Title: htz-1 – Histone H2A.V, Caenorhabditis elegans

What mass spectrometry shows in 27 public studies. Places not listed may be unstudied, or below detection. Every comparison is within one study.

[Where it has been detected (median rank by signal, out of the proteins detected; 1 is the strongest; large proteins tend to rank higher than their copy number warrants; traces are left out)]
adult worm [rank 93 of 2100 (1 study)]
whole body [rank 180 of 5100 (6 studies, 7 to 250)]
gonad [rank 140 of 2500 (1 study)]
embryo [rank 320 of 1900 (1 study)]
L4 larva [rank 480 of 3800 (2 studies, 25 to 930)]
whole animal [rank 720 of 4700 (4 studies, 130 to 1500)]
whole organism [rank 700 of 3800 (7 studies, 6 to 1200)]
whole worm [rank 460 of 1400 (1 study)]
intestine [rank 700 of 2100 (1 study)]
dauer larva [rank 1500 of 3100 (1 study)]
young adult [rank 2000 of 5200 (2 studies, 1500 to 2600)]

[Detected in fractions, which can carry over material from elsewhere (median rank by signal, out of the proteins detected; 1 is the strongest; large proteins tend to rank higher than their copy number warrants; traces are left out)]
L4 larva, mitochondria [rank 140 of 5900 (1 study)]
whole animal, insoluble fraction [rank 740 of 3900 (1 study)]
whole-animal lysate, insoluble fraction [rank 630 of 2700 (1 study)]

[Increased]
adult day 10 vs adult day 5, in single whole adult Caenorhabditis elegans worms: 1.9-fold (n=10)
day 6 vs day 0, wild type, in insoluble protein aggregates from Caenorhabditis elegans: 9.3-fold (n=3)
added Hsp16.2 vs no added chaperone, in insoluble fraction of lysate from non-synchronized hsp-17 deletion Caenorhabditis elegans heated at 37 °C: 1.7-fold (n=4)
adult day 12 vs adult day 2, both control RNAi, in whole adult Caenorhabditis elegans worms fed E. coli HT115: 2.1-fold (n=5)

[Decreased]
adult day 5 vs adult day 1, in single whole adult Caenorhabditis elegans worms: 1.8-fold (n=11)
mobility class C vs mobility class B, in single whole aged Caenorhabditis elegans worms: 1.7-fold (n=10)
added Sip1 vs no added chaperone, in insoluble fraction of lysate from non-synchronized hsp-17 deletion Caenorhabditis elegans heated at 37 °C: 2.2-fold (n=4)
daf-2(e1370) vs wild type, both at day 15 of adulthood, in whole adult C. elegans worms: 2-fold (n=4)

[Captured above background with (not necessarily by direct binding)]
ENDU-2::EGFP pull-down vs control pull-down, in anti-GFP immunoprecipitates from Caenorhabditis elegans animals: quantified only in ENDU-2 IP (n=2)

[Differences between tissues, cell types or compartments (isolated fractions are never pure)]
gonad vs intestine, single-worm tissue, in Caenorhabditis elegans: 7.7-fold higher (n=6)
gonad vs intestine, tissue pooled from five worms, in Caenorhabditis elegans: 2.5-fold higher (n=4)
gonad vs intestine, in Caenorhabditis elegans: 2.8-fold higher (n=3)